**NOTCH1 Neurogenic locus notch homolog protein 1, Homo sapiens [P46531]**

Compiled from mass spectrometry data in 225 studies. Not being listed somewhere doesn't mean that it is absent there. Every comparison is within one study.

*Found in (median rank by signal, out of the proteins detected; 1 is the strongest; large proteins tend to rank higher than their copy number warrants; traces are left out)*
  urothelial cells | #600 of 7500 (1 study)
  urothelial cells (Homo sapiens with BK polyomavirus) | #660 of 7500 (1 study)
  N/TERT-1 keratinocytes | #1200 of 6900 (1 study)
  KARPAS-45 cells | #1100 of 3400 (1 study)
  HBLAK cells | #930 of 2400 (1 study)
  bronchial epithelial cells | #1500 of 5500 (1 study)
  cerebrospinal fluid | #890 of 1300 (2 studies, 850 to 930)
  MOLT-4 cells | #1900 of 5600 (2 studies, 1300 to 2500)
  TEX cells | #2100 of 6800 (1 study)
  RC-K8 cells | #2300 of 7800 (1 study)
  D283 Med cells | #2900 of 9600 (1 study)
  bronchial epithelial cells (Homo sapiens with Severe acute respiratory syndrome-related coronavirus) | #2200 of 5400 (1 study)
  THP-1 macrophages | #2300 of 5500 (3 studies, 1900 to 3700)
  K029A cells | #2400 of 6300 (1 study)
  T-REx-293 cells | #3000 of 8900 (1 study)
  limbal epithelial stem cells | #2000 of 4100 (1 study)
  dermal microvascular endothelial cells | #2600 of 6500 (1 study)
  renal proximal tubular epithelial cells | #2800 of 7500 (1 study)
  bronchial epithelial cells (Homo sapiens with Severe acute respiratory syndrome coronavirus 2) | #2300 of 5400 (1 study)
  THP-1 cells | #2100 of 4100 (4 studies, 57 to 4900)
  endothelial cells | #2100 of 4300 (1 study)
  HBEC3-KT cells | #2200 of 4600 (1 study)
  renal proximal tubular epithelial cells (Homo sapiens with BK polyomavirus) | #2900 of 7500 (1 study)
  heart left ventricle | #1700 of 2500 (1 study)
  OKF6/TERT1 cells | #2200 of 4100 (1 study)
  aortic endothelial cells | #3200 of 8600 (1 study)
  T-ALL cells | #3000 of 7500 (1 study)
  cardiac endothelial cells | #3200 of 8400 (1 study)
  GSC456 glioblastoma stem cells | #3000 of 7000 (1 study)
  brain endothelial cells | #3300 of 8500 (1 study)
  liver sinusoidal endothelial cells | #2900 of 6800 (1 study)
  dermal lymphatic endothelial cells | #2400 of 4600 (1 study)
  fibroblasts (Homo sapiens with Murine respirovirus) | #3100 of 7300 (1 study)
  ALL-SIL cells | #2100 of 3300 (1 study)
  NB1 cells | #3300 of 8300 (2 studies, 2200 to 4500)
  fibroblasts | #3100 of 7300 (1 study)
  liver endothelial cells | #3400 of 8400 (1 study)
  SEM cells | #3300 of 8100 (1 study)
  lung endothelial cells | #3400 of 8500 (1 study)
  endothelial colony forming cells | #3400 of 8300 (1 study)
  cultured breast cell line | #3200 of 6900 (1 study)
  blood outgrowth endothelial cells | #3500 of 8300 (1 study)
  kidney endothelial cells | #3500 of 8500 (1 study)
  diffuse intrinsic pontine glioma cells | #2500 of 4100 (1 study)
  iPSC-derived microglia | #3200 of 6700 (2 studies, 3100 to 3300)
  N/TERT keratinocytes | #2700 of 4700 (1 study)
  keratinocytes | #2500 of 4000 (3 studies, 2300 to 2600)
  Ishikawa cells | #3200 of 6800 (1 study)
  lentoid bodies | #3700 of 8700 (1 study)
  ovarian carcinoma | #2700 of 4400 (1 study)
  SW480 cells | #3600 of 7900 (3 studies, 3400 to 4200)
  iPSC-derived neural cells | #3700 of 8300 (1 study)
  HEK293 cells | #4000 of 9000 (4 studies, 1400 to 6400)
  HL-60 cells | #3200 of 5700 (3 studies, 2800 to 3800)
  iPSC-derived neuronal cells | #3700 of 7600 (1 study)
  HUVEC | #3700 of 7500 (4 studies, 1600 to 5400)
  KBM-7 cells | #3800 of 7500 (1 study)
  neural stem cells | #4000 of 8400 (2 studies, 2700 to 5200)
  MCF10A cells | #3800 of 7800 (2 studies, 2400 to 5300)
  brain microvascular endothelial cells | #3500 of 6500 (2 studies, 2600 to 4500)
  embryoid bodies | #3700 of 7200 (1 study)
  cholangiocytes | #3800 of 7500 (1 study)
  OCI-AML3 cells | #3200 of 5200 (2 studies, 2900 to 3600)
  LS1034 cells | #4000 of 7900 (1 study)
  22Rv1 cells | #3300 of 5400 (2 studies, 3200 to 3400)
  SIG-M5 cells | #3400 of 5800 (1 study)
  MelJuSo cells | #3700 of 6700 (1 study)
  IMR-90 cells | #3900 of 7500 (1 study)
  umbilical vein endothelial cells | #3500 of 5900 (3 studies, 3400 to 3600)
  SW620 cells | #4100 of 7900 (1 study)
  pancreatic tumor | #4100 of 7600 (1 study)
  BT-549 cells | #4000 of 7500 (1 study)
  MD55A3 cells | #4100 of 7700 (1 study)
  induced pluripotent stem cells | #4100 of 7800 (7 studies, 3400 to 6100)
  LM2 cells | #4100 of 7400 (1 study)
  HCT116 cells | #4100 of 7600 (8 studies, middle half 3700 to 4600)
  THP-1 macrophages (Homo sapiens with Vaccinia virus) | #4000 of 7200 (1 study)
  iPSC-derived astrocytes (Homo sapiens with JC polyomavirus) | #4100 of 7600 (1 study)
  cerebral organoids | #4100 of 7500 (3 studies, 3700 to 5400)
  induced neurons | #4200 of 7800 (2 studies, 3800 to 4700)
  foreskin fibroblasts | #4100 of 7200 (1 study)
  AML cells | #3700 of 5700 (1 study)
  iPSC-derived myoblasts | #3700 of 5700 (1 study)
  RKO cells | #4200 of 7300 (3 studies, 3200 to 4600)
  differentiated neural progenitor cells | #3800 of 5900 (1 study)
  JJN-3 cells | #4600 of 8400 (1 study)
  mesangial cells | #4100 of 6800 (1 study)
  MV4-11 cells | #4500 of 8100 (2 studies, 3200 to 5900)
  SUM159PT cells | #4300 of 7200 (1 study)
  SD-1 cells | #3800 of 5700 (1 study)
  HaCaT cells | #4800 of 9000 (2 studies, 4300 to 5300)
  QBI-293 cells | #4200 of 7000 (1 study)
  SKM-1 cells | #4000 of 6000 (1 study)
  AsPC-1 cells | #4200 of 6700 (1 study)
  CD4+ T cells | #4600 of 7700 (1 study)
  U2OS cells | #4900 of 8800 (2 studies, 3000 to 6800)
  Huh7 cells | #4500 of 7400 (3 studies, 4100 to 5100)
  melanoma cells | #4500 of 7400 (1 study)
  MIA PaCa-2 cells | #4400 of 7000 (1 study)
  KG-1 cells | #4100 of 6000 (1 study)
  breast | #4100 of 5900 (1 study)
  MDA-MB-468 cells | #5600 of 11000 (1 study)
  lymphoma cell lines | #5100 of 9100 (1 study)
  LS180 cells | #5600 of 11000 (1 study)
  HEK293T cells | #4300 of 6300 (5 studies, 2700 to 5700)
  1321N1 cells | #5600 of 11000 (1 study)
  A375 cells | #4800 of 7900 (2 studies, 3900 to 5800)
  choroid plexus organoids | #4400 of 6300 (1 study)
  HT-1080 cells | #5200 of 8900 (1 study)
  skin tumor | #4500 of 6500 (1 study)
  LNCaP AI cells | #4600 of 6700 (1 study)
  MM.1S cells | #5100 of 8300 (1 study)
  HT-29 cells | #5100 of 8300 (4 studies, 3200 to 6400)
  placenta barrier model | #4700 of 7000 (1 study)
  NCI-H1568 cells | #4700 of 7200 (1 study)
  cancer cell lines | #4800 of 7300 (1 study)
  organotypic epidermis | #4600 of 6700 (1 study)
  NCI-H929 cells | #5300 of 8500 (1 study)
  trophectoderm-like cells | #5400 of 8600 (1 study)
  KYSE-270 cells | #5300 of 8300 (1 study)
  HAP1 cells | #5200 of 7800 (2 studies, 4800 to 5600)
  Flp-In 293 cells | #5200 of 7700 (1 study)
  OCI-Ly1 cells | #5300 of 7900 (1 study)
  LNCaP cells | #5600 of 8800 (1 study)
  SK-MEL-147 cells | #5400 of 8000 (1 study)
  iPSC-derived cardiomyocytes | #6300 of 11000 (1 study)
  valve interstitial cells | #5300 of 7600 (1 study)
  SH-SY5Y cells | #5800 of 9000 (2 studies, 5700 to 6000)
  MCF7 cells | #5600 of 8300 (3 studies, 3200 to 5700)
  embryonic stem cells | #5800 of 9000 (3 studies, 3900 to 6200)
  SNU-C5 cells | #5500 of 8000 (1 study)
  prostate cancer cells | #6200 of 9600 (1 study)
  SNU-C5 cells (Homo sapiens with Escherichia coli) | #6100 of 9100 (1 study)
  MDA-MB-231 cells | #6200 of 9300 (4 studies, 3200 to 6400)

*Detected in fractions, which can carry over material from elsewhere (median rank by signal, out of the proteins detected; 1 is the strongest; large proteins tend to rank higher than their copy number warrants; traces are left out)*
  N/TERT keratinocytes, cell surface | #100 of 2800 (1 study)
  iPSC-derived astrocytes, extracellular vesicles | #290 of 3600 (1 study)
  iPSC-derived astrocytes, extracellular vesicles (Homo sapiens with JC polyomavirus) | #340 of 3600 (1 study)
  REH cells, cell surface | #290 of 2300 (1 study)
  RKO cells, culture medium | #300 of 2200 (1 study)
  MIA PaCa-2 cells, cell surface | #260 of 1300 (1 study)
  HaCaT cells, cell surface | #260 of 1100 (1 study)
  RS4;11 cells, cell surface | #460 of 2600 (1 study)
  plasma cells, cell surface | #590 of 3500 (1 study)
  SW480 cells, extracellular vesicles | #520 of 2000 (1 study)
  SEM cells, cell surface | #570 of 2400 (1 study)
  EBV B lymphoblastoid cells, cell surface | #670 of 2700 (1 study)
  BEL-1 cells, cell surface | #630 of 2300 (1 study)
  HEK293T cells, extracellular vesicles | #770 of 3400 (2 studies, 660 to 890)
  LS1034 cells, culture medium | #1000 of 5700 (1 study)
  LAPC-4 cells, extracellular vesicles | #1600 of 5600 (1 study)

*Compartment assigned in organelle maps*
  plasma membrane | U2OS cells, HEK293 cells, SGBS preadipocytes

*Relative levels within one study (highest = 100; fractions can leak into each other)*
  soft tissue cancer cell lines 100, urinary tract cancer cells 89, endometrium cancer cell lines 84, upper aerodigestive tract cancer cell lines 74, down to autonomic ganglia cancer cell lines 16
  HCC1187 cells 100, HCC1954 cells 55, HCC1569 cells 49, HCC70 cells 48, down to MCF7 cells 37
  REH cells cell surface 100, RS4;11 cells cell surface 50, SEM cells cell surface 34, BEL-1 cells cell surface 29, down to SUP-B15 cells cell surface 6
  KARPAS-45 cells 100, ALL-SIL cells 84, MOLT-4 cells 68, RPMI-8402 cells 65, down to TANOUE cells 20
  fractions of trophectoderm stem cells: extracellular vesicles 100
  fractions of DiFi cells: extracellular vesicles 100, heavy extracellular vesicles 36
  fractions of MDA-MB-231 cells: small extracellular vesicles 100, blebbisomes 51, motile vesicles 26, large extracellular vesicles 14

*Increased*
  vemurafenib (24 h) vs untreated, in human A375 melanoma cells: 1.8x (n=3)
  TGS1 knockdown vs control shRNA, in human acute myeloid leukaemia cells: 1.5x (n=3)
  EBV infection (2 days) vs uninfected, in primary B cells isolated from human peripheral blood and cultured: 2.7x (n=3)
  EBV infection (4 days) vs uninfected, in primary B cells isolated from human peripheral blood and cultured: 1.7x (n=3)
  EBV infection (7 days) vs uninfected, in primary B cells isolated from human peripheral blood and cultured: 1.8x (n=3)
  EBV infection (14 days) vs uninfected, in primary B cells isolated from human peripheral blood and cultured: 2.1x (n=3)
  EBV infection (28 days) vs uninfected, in primary B cells isolated from human peripheral blood and cultured: 3.1x (n=3)
  4 months after COVID-19 vs acute phase, in serum from human adults depleted of abundant proteins: 1.7x (n=16)
  microsatellite stable colorectal cancer vs healthy colon, in newly synthesized secreted proteins in culture medium of patient-derived colon organoids: 23x (n=3)
  1% O2 vs 20% O2 for 7 days, in primary human coronary artery endothelial cells cultured for 7 days: 1.7x (n=5)
  Torin plus ATR inhibitor vs Torin alone, in cultured human cells (FamC set): 1.3x (n=4)
  Torin plus ATR inhibitor vs Torin alone, in cultured human cells (FamB set): 1.8x (n=4)
  chloroquine vs untreated, in human Hap1 cells: 2.7x (n=2)
  chloroquine vs untreated, both DDI2 knockout, in human Hap1 cells: 2.2x (n=2)
  E326K GCase overexpression vs empty vector, in human Flp-In T-REx HEK293 cells inducibly expressing V5-FLAG-tagged GCase or empty vector: 1.3x (n=2)
  LYSET knockout vs wild type, in lysosomes purified from human HEK293T cells: 5.2x (n=3)
  MG132 (from 2 h after infection) vs no MG132, in vaccinia virus infection at 12 h, in human HFFF-TERT fibroblasts: 1.4x (n=3)
  10 mM FAC vs untreated, in human Huh7 hepatoma cells: 1.6x (n=4)
  10 mM FAC with copper vs untreated, in human Huh7 hepatoma cells: 1.5x (n=4)
  iPSC 201B7 vs parental dermal fibroblasts, in human induced pluripotent stem cells 201B7 vs human dermal fibroblasts HDF1388 in culture: 3.2x (n=3)
  activation for 18 h vs unstimulated, in human Jurkat T cells: 1.9x (n=3)
  chronic BRAF-inhibitor resistant vs parental, both DMSO-treated, in human K029A melanoma cells: 3.1x (n=3)
  MYLIP knockdown vs non-targeting control, in lysosomes isolated by Lyso-IP from human K562 CRISPRi cells (total lysosomal extract): 1.7x (n=3)
  ATP6V1E1 knockdown vs non-targeting control, in lysosomes isolated by Lyso-IP from human K562 CRISPRi cells (total lysosomal extract): 2.2x (n=3)
  squamous cell carcinoma vs adenocarcinoma, in early-stage non-small cell lung cancer tumours: 1.3x (n=32)
  stimulation (anti-CD3/CD28, IL-12, IL-18, 18 h) vs IL-2 only, in IL-2 expanded human MAIT cells isolated from blood and cultured: 2.6x (n=4)
  PLXNB2 siRNA knockdown vs control siRNA, both as clusters, in human MDA-MB-231 breast cancer cells: 2.5x (n=3)
  wild-type FLI1 overexpression vs empty vector, in human MEG-01 megakaryoblastic cells: 1.5x (n=4)
  doxycycline-induced CTTN knockdown vs uninduced, in Mel-167 circulating melanoma tumor cell line with doxycycline-inducible CTTN shRNA: 2.3x (n=3)
  EZH2 inhibitor vs DMSO, in human OCI-Ly7 diffuse large B cell lymphoma cells: 1.8x (n=4)
  DOT1L inhibitor plus EZH2 inhibitor vs DMSO, in human OCI-Ly8 diffuse large B cell lymphoma cells: 1.7x (n=4)
  chloroquine vs untreated, in small extracellular vesicles from human triple-negative breast cancer cells: 1.5x (n=3)
  CKD stage 5 vs healthy controls, in urine of adult people: 3.7x (n=6)
  etoposide-resistant WERI-ETOR vs parental WERI-RB1, in human WERI-RB1 retinoblastoma cells: 1.9x (n=5)

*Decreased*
  22Rv1 prostate cancer cells vs benign RWPE-1 cells, both in MEM, in human 22Rv1 prostate cancer cells vs human RWPE-1 benign prostate epithelial cells: 3.4x (n=3)
  COVID-19 patients vs healthy controls, in high-abundance-protein-depleted serum from adult humans: 1.4x (n=7)
  SARS-CoV infection vs mock, both vehicle-treated, in primary normal human bronchial epithelial cells (NHBE) grown in culture: 1.9x (n=6)
  SARS-CoV-2 infection vs mock, both vehicle-treated, in primary normal human bronchial epithelial cells (NHBE) grown in culture: 2.2x (n=6)
  subarachnoid hemorrhage vs control, in cerebrospinal fluid from human patients: 1.4x (n=4)
  doxycycline-induced EWSR1-FLI1 knockdown vs untreated, in human CHLA-10 Ewing sarcoma cells with doxycycline-inducible EWSR1-FLI1 shRNA: 2.1x (n=3)
  differentiated cells vs stem cells, in differentiated epithelial cells of human colon organoids grown in vitro vs stem cells of human colon organoids grown in vitro: 1.6x (n=3)
  interferon gamma (600 ng/ml, 48 h) vs DMSO vehicle control, in colorectal cancer patient-derived organoid cells expanded in culture: 1.8x (n=3)
  IL-1β vs vehicle control, in culture medium of human HaCaT keratinocytes: 1.7x (n=5)
  DMAC1 knockout vs wild type, in human HEK293T cells: quantified only in wild type (n=3)
  NDUFB10 knockout vs wild type, in human HEK293T cells: quantified only in wild type (n=3)
  day 8 vs day 0 of neuronal differentiation, in H9 human embryonic stem cells differentiating into induced neurons by NGN2 induction: 2x (n=2)
  day 10 vs day 0 of neuronal differentiation, in H9 human embryonic stem cells differentiating into induced neurons by NGN2 induction: 1.8x (n=2)
  day 12 vs day 0 of neuronal differentiation, in H9 human embryonic stem cells differentiating into induced neurons by NGN2 induction: 1.8x (n=2)
  day 7 of neuronal induction vs undifferentiated iPSCs, in human iPSC-derived cells carrying doxycycline-inducible NGN2, cultured feeder-free: quantified only in iPSC (n=3)
  day 14 of neuronal induction vs undifferentiated iPSCs, in human iPSC-derived cells carrying doxycycline-inducible NGN2, cultured feeder-free: 6.8x (n=3)
  TNFα and IL-1β stimulation (14 days) vs unstimulated, in small extracellular vesicles from the supernatant of human iPSC-derived astrocytes: 3.2x (n=5)
  day 14 of neuronal differentiation vs undifferentiated iPSCs, in human KOLF2.1J iPSCs differentiated into neurons in culture: 3.7x (n=5)
  day 21 of neuronal differentiation vs undifferentiated iPSCs, in human KOLF2.1J iPSCs differentiated into neurons in culture: 4.6x (n=5)
  day 28 of neuronal differentiation vs undifferentiated iPSCs, in human KOLF2.1J iPSCs differentiated into neurons in culture: 3x (n=5)
  day 11 of differentiation vs day 0 iPSCs, in human Ff-I01 iPSCs differentiated into hepatocyte-like cells in 2D culture: 2x (n=3)
  day 13 of differentiation vs day 0 iPSCs, in human Ff-I01 iPSCs differentiated into hepatocyte-like cells in 2D culture: 2.4x (n=3)
  day 21 of differentiation vs day 0 iPSCs, in human Ff-I01 iPSCs differentiated into hepatocyte-like cells in 2D culture: 3.1x (n=3)
  10-fold excess cysteine vs complete medium (24 h), in human K562 cells: 1.5x (n=4)
  LNCaP prostate cancer cells vs benign RWPE-1 cells, both in MEM, in human LNCaP prostate cancer cells vs human RWPE-1 benign prostate epithelial cells: 3.2x (n=3)
  10 nM R1881 vs ethanol vehicle, in human LNCaP cells grown in charcoal-stripped serum medium: 1.9x (n=3)
  compound T (48 h) vs DMSO, in human LNCaP cells: 1.5x (n=3)
  tamoxifen-resistant (TAMR) cells with 4-hydroxytamoxifen vs parental cells in normal medium, in human MCF7 breast cancer cells: 2x (n=3)
  long-term estrogen deprivation vs parental regular medium, in human MCF7 breast cancer cells: 4.1x (n=3)
  palbociclib (7 days) vs DMSO, in serum-free culture medium of human MDA-MB-231 breast cancer cells: 1.5x (n=3)
  CD44 siRNA knockdown vs control, in human MDA-MB-468 breast cancer cells: 1.3x (n=3)
  YKL-06-102 (24 h) vs DMSO, in human MM.1S multiple myeloma cells: 1.4x (n=2)
  100 nM crenolanib vs DMSO control, in extracellular vesicles secreted by human MOLM-14 acute myeloid leukemia cells: 1.4x (n=3)
  5 uM brequinar (7 days) vs DMSO, in human PaTu-8902 pancreatic cancer cells: 1.9x (n=3)
  day 18 vs day 0 of neuronal induction, 2D culture, in human ReNcell neural stem cells differentiated into neurons: 1.5x (n=2)
  12 h after enzymatic dissociation vs undissociated monolayer, in human induced pluripotent stem cell-derived retinal pigment epithelium monolayers: 1.9x (n=3)
  48 h after enzymatic dissociation vs undissociated monolayer, in human induced pluripotent stem cell-derived retinal pigment epithelium monolayers: 1.9x (n=3)
  differentiation for 10 days vs undifferentiated, wild type, in human SH-SY5Y neuroblastoma cells: 1.6x (n=3)
  doxycycline-induced EWSR1-FLI1 knockdown vs untreated, in human SK-ES-1 Ewing sarcoma cells with doxycycline-inducible EWSR1-FLI1 shRNA: 2.3x (n=3)
  SW620 vs SW480 cells, in human SW620 colorectal adenocarcinoma cells vs human SW480 colorectal adenocarcinoma cells: 1.6x (n=3)

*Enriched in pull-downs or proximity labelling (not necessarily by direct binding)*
  HA-SARS-CoV-2 ORF3 pull-down vs control pull-down, in anti-HA pull-downs from human A549 cells expressing HA-tagged viral proteins: quantified only in SARS2 ORF3 (n=4)
  wild-type KRAS PhastID pull-down vs no-bait control, in PhastID proximity-labeling streptavidin pull-downs from human A549 cells: 110x (n=3)
  KRAS G12C PhastID pull-down vs no-bait control, in PhastID proximity-labeling streptavidin pull-downs from human A549 cells: 180x (n=3)
  KRAS G12D PhastID pull-down vs no-bait control, in PhastID proximity-labeling streptavidin pull-downs from human A549 cells: 55x (n=3)
  KRAS G12V PhastID pull-down vs no-bait control, in PhastID proximity-labeling streptavidin pull-downs from human A549 cells: 8.8x (n=3)
  biotin vs no biotin in MyrPalm-BirA* cells, in streptavidin pull-downs from sucrose-gradient fractions of human cells expressing MyrPalm-BirA*: quantified only in MyrPalm plus biotin (n=3)
  MyrPalm-BirA* with biotin vs non-targeted BirA*, in streptavidin pull-downs from sucrose-gradient fractions of human cells expressing MyrPalm-BirA* vs streptavidin pull-downs from sucrose-gradient fractions of human cells expressing BirA*: quantified only in MyrPalm plus biotin (n=2)
  HA lysosome IP vs FLAG control IP, both mepazine-treated, in lysosome immunoprecipitates (LysoIP, HA-tagged) from patient-derived glioblastoma stem-like cells vs FLAG-tag control immunoprecipitates from patient-derived glioblastoma stem-like cells: 3.5x (n=4)
  PSMA4-miniTurbo pull-down vs miniTurbo-only control pull-down, both untreated, in streptavidin pull-downs of biotinylated proteins from human HEK293 (Flp-In T-REx) cells expressing PSMA4-miniTurbo vs streptavidin pull-downs of biotinylated proteins from human HEK293 (Flp-In T-REx) cells expressing miniTurbo alone: 2.2x (n=4)
  EPHB6-BirA*-FLAG pull-down vs YFP-BirA*-FLAG control, in streptavidin pull-downs from human Flp-In T-REx HEK293 cells expressing BirA* fusion proteins, treated with tetracycline and biotin: quantified only in EPHB6 bait (n=3)
  LYN-miniTurbo pull-down vs GFP-miniTurbo, both DMSO, in streptavidin pull-downs of miniTurbo proximity labelling in human Flp-In T-REx 293 cells: 7.7x (n=3)
  GlcNAz labeling vs no GlcNAz, in GlcNAz click-chemistry pull-downs from human HEK293T cells: 8.4x (n=3)
  GFP-TRIB3 C-terminal deletion pull-down vs GFP alone, in anti-GFP pull-downs from human HEK293T cells transiently expressing GFP-fusion proteins: quantified only in TRIB3 dC (n=3)
  biotinylated glycoproteins vs non-biotinylated background, parental cells, in cell surface of human 293T cells: 190x (n=4)
  biotinylated glycoproteins vs non-biotinylated background, TECPR2 mutant cells, in cell surface of human 293T cells: 170x (n=4)

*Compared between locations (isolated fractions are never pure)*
  cultured fibroblasts vs cultured keratinocytes, in Homo sapiens: 16x lower (n=5)
  supermeres vs extracellular vesicle pellet, 2D culture, in conditioned medium of human DiFi colorectal cancer cells: 4.6x lower (n=3)
  non-vesicular fraction vs small EVs, in conditioned medium of human DiFi colorectal cancer cells grown in a 3D hollow-fiber bioreactor: quantified only in Small EVs (n=4)
  100,000 g pellet vs 10,000 g pellet, in extracellular vesicles from conditioned medium of human Jurkat cells: 2.4x higher (n=3)
  MoVes vs small EVs, in extracellular vesicles from human MDA-MB-231 breast cancer cells: 3.7x lower (n=3)
  small extracellular vesicles vs cell lysate, in human SW480 colorectal cancer cells: quantified only in SW480 sEV (n=3)
  extracellular vesicles vs whole cell lysate, in Homo sapiens trophectoderm stem cells: quantified only in EVs (n=6)

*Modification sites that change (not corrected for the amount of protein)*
  S1941 phosphorylation (P46531): 30 min anti-IgM stimulation vs unstimulated, both with DMSO solvent, in human BL-2 Burkitt lymphoma cells: 3.1x higher (n=2)